# CFB Complement factor B in Bos taurus

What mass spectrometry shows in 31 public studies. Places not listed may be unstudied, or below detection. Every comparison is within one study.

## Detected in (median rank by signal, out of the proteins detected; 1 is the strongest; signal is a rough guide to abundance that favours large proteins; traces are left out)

• blood serum  no. 25 of 400 (1 study)
• vitreous humor  no. 83 of 1200 (1 study)
• blood plasma  no. 42 of 220 (2 studies, 39 to 44)
• cottage cheese (microbial community with Bos taurus)  no. 110 of 700 (1 study)
• milk (Bos mutus with Bos taurus)  no. 81 of 410 (1 study)
• milk  no. 87 of 410 (2 studies, 81 to 93)
• Brie cheese (microbial community with Bos taurus)  no. 200 of 1400 (1 study)
• kefir (microbial community with Bos taurus)  no. 110 of 390 (1 study)
• sour cream (microbial community with Bos taurus)  no. 120 of 400 (1 study)
• long bone  no. 60 of 90 (1 study)
• yogurt (microbial community with Bos taurus)  no. 160 of 580 (1 study)
• testis  no. 450 of 4400 (1 study)
• corpus luteum  no. 340 of 1700 (1 study)
• foodcrust  no. 130 of 230 (1 study)
• endometrial epithelial cells  no. 360 of 1700 (1 study)
• rumen epithelium  no. 600 of 3000 (1 study)
• 8-12 cell embryo  no. 470 of 1600 (1 study)
• kidney  no. 920 of 5200 (1 study)
• arcuate nucleus  no. 860 of 4300 (1 study)
• submandibular gland  no. 740 of 3100 (1 study)
• rumen wall  no. 320 of 560 (1 study)
• liver  no. 410 of 720 (1 study)
• anterior pituitary  no. 940 of 3800 (1 study)
• soft palate epithelial cells (Bos taurus with Foot-and-mouth disease virus)  no. 810 of 2400 (1 study)
• skeletal muscle  no. 540 of 940 (1 study)
• embryo  no. 850 of 1700 (1 study)
• blastocyst  no. 1100 of 2300 (1 study)
• 4-6 cell embryo  no. 1100 of 1600 (1 study)

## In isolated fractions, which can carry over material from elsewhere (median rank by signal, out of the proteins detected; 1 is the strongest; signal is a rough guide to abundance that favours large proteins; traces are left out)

• fetal bovine serum, small extracellular vesicles  no. 31 of 800 (1 study)
• ovarian medulla, decellularized extracellular matrix  no. 210 of 2200 (1 study)
• bone, guanidine HCl extract  no. 140 of 620 (1 study)
• blood serum, filter-retained particles  no. 180 of 1100 (1 study)
• infant formula, extracellular vesicles  no. 120 of 480 (1 study)
• bone, hydroxylamine extract  no. 120 of 410 (1 study)
• endometrium, decellularized extracellular matrix  no. 270 of 1900 (1 study)
• uterine fluid, extracellular vesicles  no. 290 of 1600 (2 studies, 110 to 470)
• ovarian cortex, decellularized extracellular matrix  no. 400 of 1900 (1 study)
• oviduct, decellularized extracellular matrix  no. 580 of 2500 (1 study)

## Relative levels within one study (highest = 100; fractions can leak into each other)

• ovarian medulla decellularized extracellular matrix 100, endometrium decellularized extracellular matrix 51, ovarian cortex decellularized extracellular matrix 46, oviduct decellularized extracellular matrix 31

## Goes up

• TNFα/IL-6/sIL-6R cytokines vs untreated, in culture medium of knee articular cartilage explants from 1-2-week-old calves: 26-fold (n=3)
• injury plus cytokines vs untreated, in culture medium of knee articular cartilage explants from 1-2-week-old calves: 51-fold (n=3)
• 5 days of high-intensity feed restriction vs before restriction, in skimmed milk of mid-lactation Holstein cows: 2.9-fold (n=8)

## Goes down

• estrous cycle day 8-12 vs day 5-7, in corpus luteum of German Fleckvieh dairy cows: 1.8-fold (n=8)

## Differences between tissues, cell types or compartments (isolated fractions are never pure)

• endometrium vs oviduct, in Bos taurus decellularized extracellular matrix: 1.7-fold higher (n=10)
• ovarian cortex vs ovarian medulla, in Bos taurus decellularized extracellular matrix: 2.2-fold lower (n=10)